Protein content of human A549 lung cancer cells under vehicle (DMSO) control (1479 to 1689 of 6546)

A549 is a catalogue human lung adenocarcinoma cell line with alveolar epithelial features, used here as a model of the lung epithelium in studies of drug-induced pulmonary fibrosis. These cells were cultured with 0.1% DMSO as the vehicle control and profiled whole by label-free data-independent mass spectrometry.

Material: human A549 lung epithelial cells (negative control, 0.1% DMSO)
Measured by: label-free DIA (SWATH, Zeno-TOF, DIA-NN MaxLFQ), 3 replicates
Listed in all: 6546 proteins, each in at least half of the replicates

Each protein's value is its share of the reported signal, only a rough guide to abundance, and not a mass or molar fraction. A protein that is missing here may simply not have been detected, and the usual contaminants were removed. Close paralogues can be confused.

CALU (Calumenin) | 0.011%
EMC1 (ER membrane protein complex subunit 1) | 0.011%
PGM3 (Phosphoacetylglucosamine mutase) | 0.011%
CTSZ (Cathepsin Z) | 0.011%
ARID1B (AT-rich interactive domain-containing protein 1B) | 0.011%
MRPS17 (Small ribosomal subunit protein uS17m) | 0.011%
PREB (Guanine nucleotide-exchange factor SEC12) | 0.011%
UBE2Z (Ubiquitin-conjugating enzyme E2 Z) | 0.011%
NUP50 (Nuclear pore complex protein Nup50) | 0.011%
SUMF2 (Inactive C-alpha-formylglycine-generating enzyme 2) | 0.011%
ABCF2 (ATP-binding cassette sub-family F member 2) | 0.011%
LAMTOR3 (Ragulator complex protein LAMTOR3) | 0.011%
CLUH (Clustered mitochondria protein homolog) | 0.011%
TIMM44 (Mitochondrial import inner membrane translocase subunit TIM44) | 0.011%
SUCLG2 (Succinate--CoA ligase [GDP-forming] subunit beta, mitochondrial) | 0.011%
OVCA2 (Esterase OVCA2) | 0.011%
HTATSF1 (17S U2 SnRNP complex component HTATSF1) | 0.011%
NCBP1 (Nuclear cap-binding protein subunit 1) | 0.011%
NPM3 (Nucleoplasmin-3) | 0.011%
RPF2 (Ribosome production factor 2 homolog) | 0.011%
NUP88 (Nuclear pore complex protein Nup88) | 0.011%
AP3B1 (AP-3 complex subunit beta-1) | 0.011%
UGGT1 (UDP-glucose:glycoprotein glucosyltransferase 1) | 0.011%
CARMIL1 (F-actin-uncapping protein LRRC16A) | 0.011%
LMO7 (LIM domain only protein 7) | 0.011%
PPAT (Amidophosphoribosyltransferase) | 0.011%
THRAP3 (Thyroid hormone receptor-associated protein 3) | 0.011%
OXA1L (Mitochondrial inner membrane protein OXA1L) | 0.011%
AK1 (Adenylate kinase isoenzyme 1) | 0.011%
UBE2E2 (Ubiquitin-conjugating enzyme E2 E2) | 0.011%
PRPSAP2 (Phosphoribosyl pyrophosphate synthase-associated protein 2) | 0.011%
TPD52 (Tumor protein D52) | 0.011%
NRCAM (Neuronal cell adhesion molecule) | 0.011%
ATP6V1B2 (V-type proton ATPase subunit B, brain isoform) | 0.011%
NUP205 (Nuclear pore complex protein Nup205) | 0.011%
MAVS (Mitochondrial antiviral-signaling protein) | 0.011%
MRPS27 (Small ribosomal subunit protein mS27) | 0.011%
SMC4 (Structural maintenance of chromosomes protein 4) | 0.011%
FKBP5 (Peptidyl-prolyl cis-trans isomerase FKBP5) | 0.011%
EHMT2 (Histone-lysine N-methyltransferase EHMT2) | 0.011%
TUBG1 (Tubulin gamma-1 chain) | 0.011%
WBP2 (WW domain-binding protein 2) | 0.011%
STRBP (Spermatid perinuclear RNA-binding protein) | 0.011%
PIK3C2A (Phosphatidylinositol 4-phosphate 3-kinase C2 domain-containing subunit alpha) | 0.011%
WDR43 (WD repeat-containing protein 43) | 0.011%
ARF6 (ADP-ribosylation factor 6) | 0.011%
PCK2 (Phosphoenolpyruvate carboxykinase [GTP], mitochondrial) | 0.011%
HS1BP3 (HCLS1-binding protein 3) | 0.011%
SLC35F6 (Solute carrier family 35 member F6) | 0.011%
VCAN (Versican core protein) | 0.011%
SCO1 (Protein SCO1 homolog, mitochondrial) | 0.011%
POLR2C (DNA-directed RNA polymerase II subunit RPB3) | 0.011%
NDUFS3 (NADH dehydrogenase [ubiquinone] iron-sulfur protein 3, mitochondrial) | 0.011%
IKBIP (Inhibitor of nuclear factor kappa-B kinase-interacting protein) | 0.011%
SRSF3 (Serine/arginine-rich splicing factor 3) | 0.011%
RFC2 (Replication factor C subunit 2) | 0.011%
RAB3GAP2 (Rab3 GTPase-activating protein non-catalytic subunit) | 0.011%
SART3 (Spliceosome associated factor 3, U4/U6 recycling protein) | 0.011%
FDFT1 (Squalene synthase) | 0.011%
GLS (Glutaminase kidney isoform, mitochondrial) | 0.011%
ARPC5 (Actin-related protein 2/3 complex subunit 5) | 0.011%
PARN (Poly(A)-specific ribonuclease PARN) | 0.011%
GSDME (Gasdermin-E) | 0.011%
PURA (Transcriptional activator protein Pur-alpha) | 0.011%
TWF2 (Twinfilin-2) | 0.011%
COX7A2L (Cytochrome c oxidase subunit 7A2-like, mitochondrial) | 0.011%
MTREX (Exosome RNA helicase MTR4) | 0.011%
NAGK (N-acetyl-D-glucosamine kinase) | 0.011%
VAPB (Vesicle-associated membrane protein-associated protein B/C) | 0.011%
FAM91A1 (Protein FAM91A1) | 0.011%
STAT3 (Signal transducer and activator of transcription 3) | 0.011%
PRKACA (cAMP-dependent protein kinase catalytic subunit alpha) | 0.011%
GNAQ (Guanine nucleotide-binding protein G(q) subunit alpha) | 0.011%
RBM28 (RNA-binding protein 28) | 0.011%
BAZ1B (Tyrosine-protein kinase BAZ1B) | 0.011%
PYCR2 (Pyrroline-5-carboxylate reductase 2) | 0.011%
RNASEH2A (Ribonuclease H2 subunit A) | 0.011%
SLC2A3 (Solute carrier family 2, facilitated glucose transporter member 3) | 0.011%
TNPO3 (Transportin-3) | 0.011%
IQGAP2 (Ras GTPase-activating-like protein IQGAP2) | 0.01%
PNN (Pinin) | 0.01%
UNC93B1 (Protein unc-93 homolog B1) | 0.01%
SNX1 (Sorting nexin-1) | 0.01%
SNRNP40 (U5 small nuclear ribonucleoprotein 40 kDa protein) | 0.01%
GDI1 (Rab GDP dissociation inhibitor alpha) | 0.01%
CTNNBL1 (Beta-catenin-like protein 1) | 0.01%
SNRPE (Small nuclear ribonucleoprotein E) | 0.01%
VBP1 (Prefoldin subunit 3) | 0.01%
BTF3L4 (Transcription factor BTF3 homolog 4) | 0.01%
MAPK3 (Mitogen-activated protein kinase 3) | 0.01%
CDC5L (Cell division cycle 5-like protein) | 0.01%
OCIAD2 (OCIA domain-containing protein 2) | 0.01%
G3BP2 (Ras GTPase-activating protein-binding protein 2) | 0.01%
SETD3 (Actin-histidine N-methyltransferase) | 0.01%
THEM6 (Protein THEM6) | 0.01%
MCU (Calcium uniporter protein, mitochondrial) | 0.01%
PPP5C (Serine/threonine-protein phosphatase 5) | 0.01%
CIRBP (Cold-inducible RNA-binding protein) | 0.01%
VMA21 (Vacuolar ATPase assembly integral membrane protein VMA21) | 0.01%
SCAMP3 (Secretory carrier-associated membrane protein 3) | 0.01%
RPL7L1 (Ribosomal protein uL30-like) | 0.01%
TUBGCP2 (Gamma-tubulin complex component 2) | 0.01%
DUSP23 (Dual specificity protein phosphatase 23) | 0.01%
PRPS2 (Ribose-phosphate pyrophosphokinase 2) | 0.01%
CHD4 (Chromodomain-helicase-DNA-binding protein 4) | 0.01%
RFC3 (Replication factor C subunit 3) | 0.01%
NME4 (Nucleoside diphosphate kinase, mitochondrial) | 0.01%
GRWD1 (Glutamate-rich WD repeat-containing protein 1) | 0.01%
DUSP3 (Dual specificity protein phosphatase 3) | 0.01%
ECPAS (Proteasome adapter and scaffold protein ECM29) | 0.01%
REXO2 (Oligoribonuclease, mitochondrial) | 0.01%
PNPO (Pyridoxine-5'-phosphate oxidase) | 0.01%
LAMA5 (Laminin subunit alpha-5) | 0.01%
UBR4 (E3 ubiquitin-protein ligase UBR4) | 0.01%
ATXN2L (Ataxin-2-like protein) | 0.01%
CHD1L (Chromodomain-helicase-DNA-binding protein 1-like) | 0.01%
ATP5PD (ATP synthase peripheral stalk subunit d, mitochondrial) | 0.01%
RFC5 (Replication factor C subunit 5) | 0.01%
S100P (Protein S100-P) | 0.01%
PDCD10 (Programmed cell death protein 10) | 0.01%
PGM2 (Phosphopentomutase) | 0.01%
GOLGA5 (Golgin subfamily A member 5) | 0.01%
DDX47 (Probable ATP-dependent RNA helicase DDX47) | 0.01%
SPAG1 (Sperm-associated antigen 1) | 0.01%
MYH10 (Myosin-10) | 0.01%
POLR3A (DNA-directed RNA polymerase III subunit RPC1) | 0.01%
COMMD2 (COMM domain-containing protein 2) | 0.01%
SART1 (U4/U6.U5 tri-snRNP-associated protein 1) | 0.01%
VRK1 (Serine/threonine-protein kinase VRK1) | 0.01%
AGPS (Alkyldihydroxyacetonephosphate synthase, peroxisomal) | 0.01%
VASP (Vasodilator-stimulated phosphoprotein) | 0.01%
FN3KRP (Ketosamine-3-kinase) | 0.01%
UBR5 (E3 ubiquitin-protein ligase UBR5) | 0.01%
ISOC1 (Isochorismatase domain-containing protein 1) | 0.01%
THOC3 (THO complex subunit 3) | 0.01%
FAH (Fumarylacetoacetase) | 0.01%
FTO (Alpha-ketoglutarate-dependent dioxygenase FTO) | 0.01%
DNAJC3 (DnaJ homolog subfamily C member 3) | 0.01%
SNX5 (Sorting nexin-5) | 0.01%
GNPNAT1 (Glucosamine 6-phosphate N-acetyltransferase) | 0.01%
CLPX (ATP-dependent clpX-like chaperone, mitochondrial) | 0.01%
PDXDC1 (Pyridoxal-dependent decarboxylase domain-containing protein 1) | 0.01%
CHMP6 (Charged multivesicular body protein 6) | 0.01%
HAT1 (Histone acetyltransferase type B catalytic subunit) | 0.01%
VPS4A (Vacuolar protein sorting-associated protein 4A) | 0.01%
AKR7A2 (Aflatoxin B1 aldehyde reductase member 2) | 0.01%
PAPSS2 (Bifunctional 3'-phosphoadenosine 5'-phosphosulfate synthase 2) | 0.01%
DAP3 (Small ribosomal subunit protein mS29) | 0.01%
SDSL (Serine dehydratase-like) | 0.01%
ZPR1 (Zinc finger protein ZPR1) | 0.01%
ATP6V1C1 (V-type proton ATPase subunit C 1) | 0.01%
TXNDC12 (Thioredoxin domain-containing protein 12) | 0.01%
EMG1 (Ribosomal RNA small subunit methyltransferase NEP1) | 0.01%
ITGB5 (Integrin beta-5) | 0.01%
TMX2 (Thioredoxin-related transmembrane protein 2) | 0.01%
COPS8 (COP9 signalosome complex subunit 8) | 0.0099%
MYLK (Myosin light chain kinase, smooth muscle) | 0.0099%
ARHGAP17 (Rho GTPase-activating protein 17) | 0.0099%
OSBP (Oxysterol-binding protein 1) | 0.0099%
CHMP2B (Charged multivesicular body protein 2b) | 0.0099%
LUC7L2 (Putative RNA-binding protein Luc7-like 2) | 0.0099%
FKBP11 (Peptidyl-prolyl cis-trans isomerase FKBP11) | 0.0099%
ECI1 (Enoyl-CoA delta isomerase 1, mitochondrial) | 0.0099%
MRM1 (rRNA methyltransferase 1, mitochondrial) | 0.0099%
FAHD2A (Oxaloacetate tautomerase FAHD2A, mitochondrial) | 0.0099%
DNAJC10 (DnaJ homolog subfamily C member 10) | 0.0099%
PAPSS1 (Bifunctional 3'-phosphoadenosine 5'-phosphosulfate synthase 1) | 0.0099%
UPF1 (Regulator of nonsense transcripts 1) | 0.0099%
PTPN11 (Tyrosine-protein phosphatase non-receptor type 11) | 0.0099%
PIP4K2C (Phosphatidylinositol 5-phosphate 4-kinase type-2 gamma) | 0.0099%
XPOT (Exportin-T) | 0.0099%
LIN7A (Protein lin-7 homolog A) | 0.0099%
TES (Testin) | 0.0098%
TPR (Nucleoprotein TPR) | 0.0098%
SLC22A3 (Solute carrier family 22 member 3) | 0.0098%
PTGS2 (Prostaglandin G/H synthase 2) | 0.0098%
CFAP20 (Cilia- and flagella-associated protein 20) | 0.0098%
ESYT2 (Extended synaptotagmin-2) | 0.0098%
AUP1 (Lipid droplet-regulating VLDL assembly factor AUP1) | 0.0098%
FAM98A (Protein FAM98A) | 0.0098%
SULT2B1 (Sulfotransferase 2B1) | 0.0098%
ARFIP1 (Arfaptin-1) | 0.0098%
CARHSP1 (Calcium-regulated heat-stable protein 1) | 0.0098%
MYADM (Myeloid-associated differentiation marker) | 0.0098%
NUP155 (Nuclear pore complex protein Nup155) | 0.0097%
HCFC1 (Host cell factor 1) | 0.0097%
CHMP3 (Charged multivesicular body protein 3) | 0.0097%
ARHGAP5 (Rho GTPase-activating protein 5) | 0.0097%
ADK (Adenosine kinase) | 0.0097%
GMPPB (Mannose-1-phosphate guanylyltransferase catalytic subunit beta) | 0.0097%
SFXN3 (Sideroflexin-3) | 0.0097%
DIAPH1 (Protein diaphanous homolog 1) | 0.0097%
BCAT2 (Branched-chain-amino-acid aminotransferase, mitochondrial) | 0.0097%
BPNT2 (Golgi-resident adenosine 3',5'-bisphosphate 3'-phosphatase) | 0.0097%
MRPL13 (Large ribosomal subunit protein uL13m) | 0.0097%
UFD1 (Ubiquitin recognition factor in ER-associated degradation protein 1) | 0.0097%
TUBB2A (Tubulin beta-2A chain) | 0.0096%
RPL37A (Large ribosomal subunit protein eL43) | 0.0096%
CKAP5 (Cytoskeleton-associated protein 5) | 0.0096%
ARIH1 (E3 ubiquitin-protein ligase ARIH1) | 0.0096%
TMEM33 (Transmembrane protein 33) | 0.0096%
KLC1 (Kinesin light chain 1) | 0.0096%
UBE2I (SUMO-conjugating enzyme UBC9) | 0.0096%
CD276 (CD276 antigen) | 0.0096%
COQ9 (Ubiquinone biosynthesis protein COQ9, mitochondrial) | 0.0096%
CDS2 (Phosphatidate cytidylyltransferase 2) | 0.0096%
RPS26 (Small ribosomal subunit protein eS26) | 0.0096%
CPSF3 (Cleavage and polyadenylation specificity factor subunit 3) | 0.0096%
ACAD9 (Complex I assembly factor ACAD9, mitochondrial) | 0.0096%
MRPS22 (Small ribosomal subunit protein mS22) | 0.0096%
PDCD4 (Programmed cell death protein 4) | 0.0095%